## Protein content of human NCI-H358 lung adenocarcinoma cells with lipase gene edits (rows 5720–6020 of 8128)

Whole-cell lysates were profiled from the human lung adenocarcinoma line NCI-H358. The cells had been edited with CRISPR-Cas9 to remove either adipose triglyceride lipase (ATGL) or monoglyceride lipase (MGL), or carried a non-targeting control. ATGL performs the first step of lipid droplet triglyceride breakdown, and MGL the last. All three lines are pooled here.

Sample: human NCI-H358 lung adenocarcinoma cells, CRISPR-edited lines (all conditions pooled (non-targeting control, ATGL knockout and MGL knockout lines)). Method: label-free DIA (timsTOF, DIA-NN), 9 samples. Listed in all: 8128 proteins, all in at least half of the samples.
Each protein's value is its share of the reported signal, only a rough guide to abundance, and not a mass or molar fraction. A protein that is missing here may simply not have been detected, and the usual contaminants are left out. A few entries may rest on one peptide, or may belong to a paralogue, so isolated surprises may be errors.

| rank | gene | description | abundance (ppm) | found in |
| --- | --- | --- | --- | --- |
| 5720 | SS18L2 | SS18-like protein 2 | 14 | 9/9 |
| 5721 | BCAS3 | BCAS3 microtubule associated cell migration factor | 14 | 9/9 |
| 5722 | FGD4 | FYVE, RhoGEF and PH domain-containing protein 4 | 14 | 9/9 |
| 5723 | TP63 | Tumor protein 63 | 14 | 9/9 |
| 5724 | RARG | Retinoic acid receptor gamma | 14 | 9/9 |
| 5725 | COPRS | Coordinator of PRMT5 and differentiation stimulator | 14 | 9/9 |
| 5726 | PI4K2A | Phosphatidylinositol 4-kinase type 2-alpha | 14 | 9/9 |
| 5727 | PTPN3 | Tyrosine-protein phosphatase non-receptor type 3 | 14 | 9/9 |
| 5728 | CCDC9B | Coiled-coil domain-containing protein 9B | 14 | 9/9 |
| 5729 | NMI | N-myc-interactor | 14 | 9/9 |
| 5730 | ARHGEF10 | Rho guanine nucleotide exchange factor 10 | 14 | 9/9 |
| 5731 | SERINC1 | Serine incorporator 1 | 14 | 9/9 |
| 5732 | KATNB1 | Katanin p80 WD40 repeat-containing subunit B1 | 14 | 9/9 |
| 5733 | AAR2 | Protein AAR2 homolog | 14 | 9/9 |
| 5734 | ZFY/ZFX | Zinc finger Y-chromosomal protein | 14 | 9/9 |
| 5735 | CENPT | Centromere protein T | 14 | 9/9 |
| 5736 | TSR2 | Pre-rRNA-processing protein TSR2 homolog | 14 | 9/9 |
| 5737 | LENG9 | Leukocyte receptor cluster member 9 | 14 | 9/9 |
| 5738 | TRMT13 | tRNA:m(4)X modification enzyme TRM13 homolog | 14 | 9/9 |
| 5739 | NDUFAF5 | Arginine-hydroxylase NDUFAF5, mitochondrial | 14 | 9/9 |
| 5740 | ARHGEF5 | Rho guanine nucleotide exchange factor 5 | 14 | 9/9 |
| 5741 | TASOR2 | Protein TASOR 2 | 14 | 9/9 |
| 5742 | DDR1 | Epithelial discoidin domain-containing receptor 1 | 14 | 9/9 |
| 5743 | MTMR10 | Myotubularin-related protein 10 | 14 | 9/9 |
| 5744 | ATP8A1 | Phospholipid-transporting ATPase IA | 14 | 9/9 |
| 5745 | CARMIL2 | Capping protein, Arp2/3 and myosin-I linker protein 2 | 14 | 9/9 |
| 5746 | FEZ2 | Fasciculation and elongation protein zeta-2 | 14 | 9/9 |
| 5747 | UBR2 | E3 ubiquitin-protein ligase UBR2 | 14 | 9/9 |
| 5748 | TEX2 | Testis-expressed protein 2 | 14 | 9/9 |
| 5749 | RASA3 | Ras GTPase-activating protein 3 | 14 | 9/9 |
| 5750 | GBP6 | Guanylate-binding protein 6 | 14 | 9/9 |
| 5751 | LAMTOR4 | Ragulator complex protein LAMTOR4 | 14 | 8/9 |
| 5752 | PLSCR3 | Phospholipid scramblase 3 | 14 | 9/9 |
| 5753 | CDS1 | Phosphatidate cytidylyltransferase 1 | 14 | 9/9 |
| 5754 | MTHFSD | Methenyltetrahydrofolate synthase domain-containing protein | 14 | 9/9 |
| 5755 | MID1IP1 | Mid1-interacting protein 1 | 14 | 9/9 |
| 5756 | EIF4EBP2 | Eukaryotic translation initiation factor 4E-binding protein 2 | 14 | 9/9 |
| 5757 | LRRC14 | Leucine-rich repeat-containing protein 14 | 14 | 9/9 |
| 5758 | NCAPD3 | Condensin-2 complex subunit D3 | 14 | 9/9 |
| 5759 | WAC | WW domain-containing adapter protein with coiled-coil | 14 | 9/9 |
| 5760 | PAXIP1 | PAX-interacting protein 1 | 14 | 9/9 |
| 5761 | TYMP | Thymidine phosphorylase | 14 | 9/9 |
| 5762 | ALG6 | Dolichyl pyrophosphate Man9GlcNAc2 alpha-1,3-glucosyltransferase | 14 | 9/9 |
| 5763 | LATS1 | Serine/threonine-protein kinase LATS1 | 14 | 9/9 |
| 5764 | TAF1B | TATA box-binding protein-associated factor RNA polymerase I subunit B | 14 | 9/9 |
| 5765 | TDG | G/T mismatch-specific thymine DNA glycosylase | 14 | 9/9 |
| 5766 | PPP1R3G | Protein phosphatase 1 regulatory subunit 3G | 14 | 9/9 |
| 5767 | RRAD | GTP-binding protein RAD | 14 | 9/9 |
| 5768 | MED28 | Mediator of RNA polymerase II transcription subunit 28 | 14 | 9/9 |
| 5769 | AFAP1L2 | Actin filament-associated protein 1-like 2 | 14 | 9/9 |
| 5770 | CSNK1G1 | Casein kinase I isoform gamma-1 | 14 | 9/9 |
| 5771 | RPUSD2 | Pseudouridylate synthase RPUSD2 | 14 | 9/9 |
| 5772 | CUL7 | Cullin-7 | 14 | 9/9 |
| 5773 | MGAT1 | Alpha-1,3-mannosyl-glycoprotein 2-beta-N-acetylglucosaminyltransferase | 14 | 9/9 |
| 5774 | KCTD9 | BTB/POZ domain-containing protein KCTD9 | 14 | 9/9 |
| 5775 | ABCB7 | Iron-sulfur clusters transporter ABCB7, mitochondrial | 14 | 9/9 |
| 5776 | FIZ1 | Flt3-interacting zinc finger protein 1 | 14 | 9/9 |
| 5777 | CWC25 | Pre-mRNA-splicing factor CWC25 homolog | 14 | 9/9 |
| 5778 | HERC1 | Probable E3 ubiquitin-protein ligase HERC1 | 14 | 9/9 |
| 5779 | CLK1/CLK4 | Dual specificity protein kinase CLK1 | 14 | 9/9 |
| 5780 | ZC3HAV1L | Zinc finger CCCH-type antiviral protein 1-like | 14 | 9/9 |
| 5781 | CRYL1 | Lambda-crystallin homolog | 14 | 9/9 |
| 5782 | MICOS10 | MICOS complex subunit MIC10 | 14 | 9/9 |
| 5783 | MPZL2 | Myelin protein zero-like protein 2 | 14 | 9/9 |
| 5784 | KAT8 | Histone acetyltransferase KAT8 | 14 | 9/9 |
| 5785 | ABITRAM | Protein Abitram | 14 | 9/9 |
| 5786 | IFT74 | Intraflagellar transport protein 74 homolog | 14 | 9/9 |
| 5787 | CREBBP | CREB-binding protein | 14 | 9/9 |
| 5788 | UMAD1 | UBAP1-MVB12-associated (UMA)-domain containing protein 1 | 14 | 9/9 |
| 5789 | MT-ND5 | NADH-ubiquinone oxidoreductase chain 5 | 14 | 9/9 |
| 5790 | BARD1 | BRCA1-associated RING domain protein 1 | 14 | 9/9 |
| 5791 | RBSN | Rabenosyn-5 | 14 | 9/9 |
| 5792 | CCNL2 | Cyclin-L2 | 14 | 9/9 |
| 5793 | DUSP11 | RNA/RNP complex-1-interacting phosphatase | 14 | 9/9 |
| 5794 | TBC1D8 | TBC1 domain family member 8 | 14 | 9/9 |
| 5795 | KLF3 | Krueppel-like factor 3 | 14 | 9/9 |
| 5796 | TAF12 | Transcription initiation factor TFIID subunit 12 | 14 | 9/9 |
| 5797 | BAP1 | Ubiquitin carboxyl-terminal hydrolase BAP1 | 14 | 9/9 |
| 5798 | C1orf50 | Uncharacterized protein C1orf50 | 14 | 9/9 |
| 5799 | MAFG | Transcription factor MafG | 14 | 9/9 |
| 5800 | TAX1BP1 | Tax1-binding protein 1 | 14 | 9/9 |
| 5801 | METTL2B | tRNA N(3)-cytidine methyltransferase METTL2B | 14 | 9/9 |
| 5802 | CWF19L2 | CWF19-like protein 2 | 13 | 9/9 |
| 5803 | EPHA1 | Ephrin type-A receptor 1 | 13 | 9/9 |
| 5804 | WRN | Bifunctional 3'-5' exonuclease/ATP-dependent helicase WRN | 13 | 9/9 |
| 5805 | SOS1 | Son of sevenless homolog 1 | 13 | 9/9 |
| 5806 | DPP8 | Dipeptidyl peptidase 8 | 13 | 9/9 |
| 5807 | FOXA2 | Hepatocyte nuclear factor 3-beta | 13 | 9/9 |
| 5808 | CDC25B | M-phase inducer phosphatase 2 | 13 | 9/9 |
| 5809 | MBIP | MAP3K12-binding inhibitory protein 1 | 13 | 9/9 |
| 5810 | MLYCD | Malonyl-CoA decarboxylase, mitochondrial | 13 | 9/9 |
| 5811 | TNFRSF21 | Tumor necrosis factor receptor superfamily member 21 | 13 | 9/9 |
| 5812 | FLYWCH2 | FLYWCH family member 2 | 13 | 9/9 |
| 5813 | KMT2B | Histone-lysine N-methyltransferase 2B | 13 | 9/9 |
| 5814 | GPC4 | Glypican-4 | 13 | 9/9 |
| 5815 | SEMA7A | Semaphorin-7A | 13 | 9/9 |
| 5816 | HEATR5B | HEAT repeat-containing protein 5B | 13 | 9/9 |
| 5817 | NEXN | Nexilin | 13 | 9/9 |
| 5818 | CALD1 | Caldesmon | 13 | 9/9 |
| 5819 | CLIC3 | Chloride intracellular channel protein 3 | 13 | 9/9 |
| 5820 | TFAP4 | Transcription factor AP-4 | 13 | 9/9 |
| 5821 | SPIRE1 | Protein spire homolog 1 | 13 | 9/9 |
| 5822 | FBXW9 | F-box/WD repeat-containing protein 9 | 13 | 9/9 |
| 5823 | TRPC4AP | Short transient receptor potential channel 4-associated protein | 13 | 9/9 |
| 5824 | AIM2 | Interferon-inducible protein AIM2 | 13 | 9/9 |
| 5825 | ID1 | DNA-binding protein inhibitor ID-1 | 13 | 9/9 |
| 5826 | COX19 | Cytochrome c oxidase assembly protein COX19 | 13 | 9/9 |
| 5827 | RAPGEF6 | Rap guanine nucleotide exchange factor 6 | 13 | 9/9 |
| 5828 | DDX43 | Probable ATP-dependent RNA helicase DDX43 | 13 | 9/9 |
| 5829 | CASC3 | Protein CASC3 | 13 | 9/9 |
| 5830 | PPT2 | Lysosomal thioesterase PPT2 | 13 | 9/9 |
| 5831 | TBC1D10B | TBC1 domain family member 10B | 13 | 9/9 |
| 5832 | GPC1 | Glypican-1 | 13 | 9/9 |
| 5833 | ANO6 | Anoctamin-6 | 13 | 9/9 |
| 5834 | TMEM30B | Cell cycle control protein 50B | 13 | 9/9 |
| 5835 | SLC11A2 | Natural resistance-associated macrophage protein 2 | 13 | 9/9 |
| 5836 | GALNT10 | Polypeptide N-acetylgalactosaminyltransferase 10 | 13 | 9/9 |
| 5837 | BMP2K | BMP-2-inducible protein kinase | 13 | 9/9 |
| 5838 | B3GNT2 | N-acetyllactosaminide beta-1,3-N-acetylglucosaminyltransferase 2 | 13 | 9/9 |
| 5839 | GPATCH1 | G patch domain-containing protein 1 | 13 | 9/9 |
| 5840 | AADAT | Kynurenine/alpha-aminoadipate aminotransferase, mitochondrial | 13 | 9/9 |
| 5841 | GALNT14 | Polypeptide N-acetylgalactosaminyltransferase 14 | 13 | 9/9 |
| 5842 | CPE | Carboxypeptidase E | 13 | 9/9 |
| 5843 | MAP1A | Microtubule-associated protein 1A | 13 | 9/9 |
| 5844 | ASB3 | Ankyrin repeat and SOCS box protein 3 | 13 | 9/9 |
| 5845 | GOLT1B | Vesicle transport protein GOT1B | 13 | 9/9 |
| 5846 | ATAT1 | Alpha-tubulin N-acetyltransferase 1 | 13 | 9/9 |
| 5847 | ANAPC2 | Anaphase-promoting complex subunit 2 | 13 | 9/9 |
| 5848 | MXRA7 | Matrix-remodeling-associated protein 7 | 13 | 9/9 |
| 5849 | TRAPPC6A | Trafficking protein particle complex subunit 6A | 13 | 9/9 |
| 5850 | NANP | N-acylneuraminate-9-phosphatase | 13 | 9/9 |
| 5851 | OSGEPL1 | tRNA N6-adenosine threonylcarbamoyltransferase, mitochondrial | 13 | 9/9 |
| 5852 | TTF1 | Transcription termination factor 1 | 13 | 9/9 |
| 5853 | RBFA | Putative ribosome-binding factor A, mitochondrial | 13 | 9/9 |
| 5854 | MAGEA6 | Melanoma-associated antigen 6 | 13 | 9/9 |
| 5855 | TMPPE | Transmembrane protein with metallophosphoesterase domain | 13 | 9/9 |
| 5856 | SRSF8 | Serine/arginine-rich splicing factor 8 | 13 | 9/9 |
| 5857 | ADAM8 | Disintegrin and metalloproteinase domain-containing protein 8 | 13 | 9/9 |
| 5858 | GPSM1 | G-protein-signaling modulator 1 | 13 | 9/9 |
| 5859 | MRPL42 | Large ribosomal subunit protein mL42 | 13 | 9/9 |
| 5860 | SETMAR | Histone-lysine N-methyltransferase SETMAR | 13 | 9/9 |
| 5861 | UBALD2 | UBA-like domain-containing protein 2 | 13 | 9/9 |
| 5862 | HEATR5A | HEAT repeat-containing protein 5A | 13 | 9/9 |
| 5863 | MLLT6 | Protein AF-17 | 13 | 9/9 |
| 5864 | IQCD | Dynein regulatory complex protein 10 | 13 | 9/9 |
| 5865 | ERCC1 | DNA excision repair protein ERCC-1 | 13 | 9/9 |
| 5866 | TADA1 | Transcriptional adapter 1 | 13 | 9/9 |
| 5867 | HJURP | Holliday junction recognition protein | 13 | 9/9 |
| 5868 | USP1 | Ubiquitin carboxyl-terminal hydrolase 1 | 13 | 9/9 |
| 5869 | CDK5RAP1 | Mitochondrial tRNA methylthiotransferase CDK5RAP1 | 13 | 9/9 |
| 5870 | POGK | Pogo transposable element with KRAB domain | 13 | 9/9 |
| 5871 | CCDC50 | Coiled-coil domain-containing protein 50 | 13 | 9/9 |
| 5872 | SLC1A4 | Neutral amino acid transporter A | 13 | 9/9 |
| 5873 | POSTN | Periostin | 13 | 9/9 |
| 5874 | DGCR8 | Microprocessor complex subunit DGCR8 | 13 | 9/9 |
| 5875 | CST6 | Cystatin-M | 13 | 9/9 |
| 5876 | C6orf132 | Uncharacterized protein C6orf132 | 13 | 9/9 |
| 5877 | TMEM63B | Mechanosensitive cation channel TMEM63B | 13 | 9/9 |
| 5878 | GTPBP6 | Putative GTP-binding protein 6 | 13 | 9/9 |
| 5879 | YIF1A | Protein YIF1A | 13 | 9/9 |
| 5880 | REPS1 | RalBP1-associated Eps domain-containing protein 1 | 13 | 9/9 |
| 5881 | NICOL1 | NELL2-interacting cell ontogeny regulator 1 | 13 | 9/9 |
| 5882 | SNTB1 | Beta-1-syntrophin | 13 | 9/9 |
| 5883 | MTHFR | Methylenetetrahydrofolate reductase (NADPH) | 13 | 9/9 |
| 5884 | PTRH1 | Peptidyl-tRNA hydrolase | 13 | 9/9 |
| 5885 | ERC1 | ELKS/Rab6-interacting/CAST family member 1 | 13 | 9/9 |
| 5886 | FBN1 | Fibrillin-1 | 13 | 8/9 |
| 5887 | FHIP1A | FHF complex subunit HOOK-interacting protein 1A | 13 | 9/9 |
| 5888 | CRELD2 | Protein disulfide isomerase CRELD2 | 13 | 9/9 |
| 5889 | ACVR1 | Activin receptor type-1 | 13 | 9/9 |
| 5890 | ARVCF | Splicing regulator ARVCF | 13 | 9/9 |
| 5891 | HINT3 | Adenosine 5'-monophosphoramidase HINT3 | 13 | 9/9 |
| 5892 | IFT46 | Intraflagellar transport protein 46 homolog | 13 | 9/9 |
| 5893 | LIN37 | Protein lin-37 homolog | 13 | 9/9 |
| 5894 | KIFC3 | Kinesin-like protein KIFC3 | 13 | 9/9 |
| 5895 | HDAC7 | Histone deacetylase 7 | 13 | 9/9 |
| 5896 | CLK2 | Dual specificity protein kinase CLK2 | 13 | 9/9 |
| 5897 | CKS2 | Cyclin-dependent kinases regulatory subunit 2 | 13 | 9/9 |
| 5898 | P3H4 | Endoplasmic reticulum protein SC65 | 13 | 9/9 |
| 5899 | CKAP2 | Cytoskeleton-associated protein 2 | 13 | 9/9 |
| 5900 | DCAF6 | DDB1- and CUL4-associated factor 6 | 13 | 9/9 |
| 5901 | SPRED1 | Sprouty-related, EVH1 domain-containing protein 1 | 13 | 9/9 |
| 5902 | LDOC1 | Protein LDOC1 | 13 | 9/9 |
| 5903 | IFT56 | Intraflagellar transport protein 56 | 13 | 9/9 |
| 5904 | SGPP1 | Sphingosine-1-phosphate phosphatase 1 | 13 | 9/9 |
| 5905 | GON7 | EKC/KEOPS complex subunit GON7 | 13 | 9/9 |
| 5906 | DNAJB12 | DnaJ homolog subfamily B member 12 | 13 | 9/9 |
| 5907 | SYTL5 | Synaptotagmin-like protein 5 | 13 | 9/9 |
| 5908 | DGCR6 | Protein DGCR6 | 13 | 9/9 |
| 5909 | FOXP4 | Forkhead box protein P4 | 13 | 9/9 |
| 5910 | MED9 | Mediator of RNA polymerase II transcription subunit 9 | 13 | 9/9 |
| 5911 | TAOK3 | Serine/threonine-protein kinase TAO3 | 13 | 9/9 |
| 5912 | TK2 | Thymidine kinase 2, mitochondrial | 13 | 9/9 |
| 5913 | FBXL12 | F-box/LRR-repeat protein 12 | 13 | 9/9 |
| 5914 | GAPDHS | Glyceraldehyde-3-phosphate dehydrogenase, testis-specific | 13 | 9/9 |
| 5915 | SDR16C5 | Epidermal retinol dehydrogenase 2 | 13 | 9/9 |
| 5916 | SESTD1 | SEC14 domain and spectrin repeat-containing protein 1 | 13 | 9/9 |
| 5917 | STIL | SCL-interrupting locus protein | 13 | 9/9 |
| 5918 | MND1 | Meiotic nuclear division protein 1 homolog | 13 | 9/9 |
| 5919 | RASSF5 | Ras association domain-containing protein 5 | 13 | 9/9 |
| 5920 | CNOT4 | CCR4-NOT transcription complex subunit 4 | 13 | 9/9 |
| 5921 | BOLA3 | BolA-like protein 3 | 13 | 9/9 |
| 5922 | ZHX1 | Zinc fingers and homeoboxes protein 1 | 13 | 9/9 |
| 5923 | SSX2IP | Afadin- and alpha-actinin-binding protein | 13 | 9/9 |
| 5924 | AGO3 | Protein argonaute-3 | 13 | 9/9 |
| 5925 | CHEK2 | Serine/threonine-protein kinase Chk2 | 13 | 9/9 |
| 5926 | TIMP3 | Metalloproteinase inhibitor 3 | 13 | 9/9 |
| 5927 | XXYLT1 | Xyloside xylosyltransferase 1 | 13 | 9/9 |
| 5928 | FCSK | L-fucose kinase | 13 | 9/9 |
| 5929 | HAUS3 | HAUS augmin-like complex subunit 3 | 13 | 9/9 |
| 5930 | CDH11 | Cadherin-11 | 13 | 9/9 |
| 5931 | ZDHHC3 | Palmitoyltransferase ZDHHC3 | 13 | 9/9 |
| 5932 | NOL12 | Nucleolar protein 12 | 13 | 9/9 |
| 5933 | TMEM59 | Transmembrane protein 59 | 13 | 9/9 |
| 5934 | STK11IP | Serine/threonine-protein kinase 11-interacting protein | 13 | 9/9 |
| 5935 | CAPN8 | Calpain-8 | 13 | 9/9 |
| 5936 | ATP6V0A2 | V-type proton ATPase 116 kDa subunit a 2 | 13 | 9/9 |
| 5937 | MTCL2 | Microtubule cross-linking factor 2 | 13 | 9/9 |
| 5938 | BNIP3L | BCL2/adenovirus E1B 19 kDa protein-interacting protein 3-like | 13 | 9/9 |
| 5939 | GPN2 | GPN-loop GTPase 2 | 13 | 9/9 |
| 5940 | NOL8 | Nucleolar protein 8 | 13 | 9/9 |
| 5941 | RALGPS2 | Ras-specific guanine nucleotide-releasing factor RalGPS2 | 13 | 9/9 |
| 5942 | RNASEH1 | Ribonuclease H1 | 13 | 9/9 |
| 5943 | ZNF217 | Zinc finger protein 217 | 13 | 9/9 |
| 5944 | SERPINE2 | Glia-derived nexin | 13 | 9/9 |
| 5945 | TLL2 | Tolloid-like protein 2 | 13 | 9/9 |
| 5946 | RBM38 | RNA-binding protein 38 | 13 | 9/9 |
| 5947 | GNB3 | Guanine nucleotide-binding protein G(I)/G(S)/G(T) subunit beta-3 | 13 | 9/9 |
| 5948 | DAPK1 | Death-associated protein kinase 1 | 13 | 9/9 |
| 5949 | DENND4A | C-myc promoter-binding protein | 13 | 9/9 |
| 5950 | HACD1 | Very-long-chain (3R)-3-hydroxyacyl-CoA dehydratase 1 | 13 | 9/9 |
| 5951 | TMC4 | Voltage-gated chloride channel TMC4 | 13 | 9/9 |
| 5952 | ARHGEF17 | Rho guanine nucleotide exchange factor 17 | 13 | 9/9 |
| 5953 | CMC1 | COX assembly mitochondrial protein homolog | 13 | 9/9 |
| 5954 | TUSC2 | Tumor suppressor candidate 2 | 13 | 9/9 |
| 5955 | CSPP1 | Centrosome and spindle pole-associated protein 1 | 13 | 9/9 |
| 5956 | MRTFA | Myocardin-related transcription factor A | 13 | 9/9 |
| 5957 | GRAMD1A | Protein Aster-A | 13 | 9/9 |
| 5958 | ESS2 | Splicing factor ESS-2 homolog | 13 | 9/9 |
| 5959 | CCNA2 | Cyclin-A2 | 13 | 9/9 |
| 5960 | ZNF8 | Zinc finger protein 8 | 13 | 9/9 |
| 5961 | SIGIRR | Single Ig IL-1-related receptor | 12 | 9/9 |
| 5962 | TRAF7 | E3 ubiquitin-protein ligase TRAF7 | 12 | 9/9 |
| 5963 | PKIB | cAMP-dependent protein kinase inhibitor beta | 12 | 9/9 |
| 5964 | FHL3 | Four and a half LIM domains protein 3 | 12 | 9/9 |
| 5965 | DPH2 | 2-(3-amino-3-carboxypropyl)histidine synthase subunit 2 | 12 | 9/9 |
| 5966 | IFI44L | Interferon-induced protein 44-like | 12 | 9/9 |
| 5967 | PLIN2 | Perilipin-2 | 12 | 9/9 |
| 5968 | MZT1 | Mitotic-spindle organizing protein 1 | 12 | 9/9 |
| 5969 | CMTR2 | Cap-specific mRNA (nucleoside-2'-O-)-methyltransferase 2 | 12 | 9/9 |
| 5970 | TUT4 | Terminal uridylyltransferase 4 | 12 | 9/9 |
| 5971 | SIRT2 | NAD-dependent protein deacetylase sirtuin-2 | 12 | 9/9 |
| 5972 | PRSS8 | Prostasin | 12 | 9/9 |
| 5973 | TMOD2 | Tropomodulin-2 | 12 | 9/9 |
| 5974 | CCNY | Cyclin-Y | 12 | 9/9 |
| 5975 | IGF2BP3 | Insulin-like growth factor 2 mRNA-binding protein 3 | 12 | 9/9 |
| 5976 | SLC25A52/SLC25A51 | Mitochondrial nicotinamide adenine dinucleotide transporter SLC25A52 | 12 | 9/9 |
| 5977 | MTG1 | Mitochondrial ribosome-associated GTPase 1 | 12 | 9/9 |
| 5978 | ELOVL7 | Very long chain fatty acid elongase 7 | 12 | 9/9 |
| 5979 | PMS2 | Mismatch repair endonuclease PMS2 | 12 | 9/9 |
| 5980 | LGALS8 | Galectin-8 | 12 | 9/9 |
| 5981 | IFT52 | Intraflagellar transport protein 52 homolog | 12 | 9/9 |
| 5982 | HOMER3 | Homer protein homolog 3 | 12 | 9/9 |
| 5983 | ZZEF1 | Zinc finger ZZ-type and EF-hand domain-containing protein 1 | 12 | 9/9 |
| 5984 | CAMKK2 | Calcium/calmodulin-dependent protein kinase kinase 2 | 12 | 9/9 |
| 5985 | CDCA7L | Cell division cycle-associated 7-like protein | 12 | 9/9 |
| 5986 | FBXO45 | F-box/SPRY domain-containing protein 1 | 12 | 9/9 |
| 5987 | C15orf39 | Uncharacterized protein C15orf39 | 12 | 9/9 |
| 5988 | SLC39A14 | Metal cation symporter ZIP14 | 12 | 9/9 |
| 5989 | REPIN1 | DNA-binding protein REPIN1 | 12 | 9/9 |
| 5990 | EHHADH | Peroxisomal bifunctional enzyme | 12 | 9/9 |
| 5991 | ZMIZ1 | Zinc finger MIZ domain-containing protein 1 | 12 | 9/9 |
| 5992 | GRPEL2 | GrpE protein homolog 2, mitochondrial | 12 | 9/9 |
| 5993 | MYO9B | Unconventional myosin-IXb | 12 | 9/9 |
| 5994 | DMXL2 | DmX-like protein 2 | 12 | 9/9 |
| 5995 | B4GALT5 | Beta-1,4-galactosyltransferase 5 | 12 | 9/9 |
| 5996 | MLF2 | Myeloid leukemia factor 2 | 12 | 9/9 |
| 5997 | OGFRL1 | Opioid growth factor receptor-like protein 1 | 12 | 9/9 |
| 5998 | ZBTB43 | Zinc finger and BTB domain-containing protein 43 | 12 | 9/9 |
| 5999 | NPHP4 | Nephrocystin-4 | 12 | 9/9 |
| 6000 | CDT1 | DNA replication factor Cdt1 | 12 | 9/9 |
| 6001 | RHBDD2 | Rhomboid domain-containing protein 2 | 12 | 9/9 |
| 6002 | PRKAR1B | cAMP-dependent protein kinase type I-beta regulatory subunit | 12 | 9/9 |
| 6003 | NUFIP1 | FMR1-interacting protein NUFIP1 | 12 | 9/9 |
| 6004 | NFKBIE | NF-kappa-B inhibitor epsilon | 12 | 9/9 |
| 6005 | VMA12 | Vacuolar ATPase assembly protein VMA12 | 12 | 9/9 |
| 6006 | NOVA1 | RNA-binding protein Nova-1 | 12 | 9/9 |
| 6007 | CLN6 | Ceroid-lipofuscinosis neuronal protein 6 | 12 | 9/9 |
| 6008 | RSBN1 | Lysine-specific demethylase 9 | 12 | 9/9 |
| 6009 | ABLIM1 | Actin-binding LIM protein 1 | 12 | 9/9 |
| 6010 | TRIM14 | Tripartite motif-containing protein 14 | 12 | 9/9 |
| 6011 | IQSEC1 | IQ motif and SEC7 domain-containing protein 1 | 12 | 9/9 |
| 6012 | KLHL42 | Kelch-like protein 42 | 12 | 9/9 |
| 6013 | METTL18 | Histidine protein methyltransferase 1 homolog | 12 | 9/9 |
| 6014 | BRD7 | Bromodomain-containing protein 7 | 12 | 9/9 |
| 6015 | HID1 | Protein HID1 | 12 | 9/9 |
| 6016 | RETREG2 | Reticulophagy regulator 2 | 12 | 9/9 |
| 6017 | CEP41 | Centrosomal protein of 41 kDa | 12 | 9/9 |
| 6018 | NSMCE4A | Non-structural maintenance of chromosomes element 4 homolog A | 12 | 9/9 |
| 6019 | TCF20 | Transcription factor 20 | 12 | 9/9 |
| 6020 | CCM2 | Cerebral cavernous malformations 2 protein | 12 | 9/9 |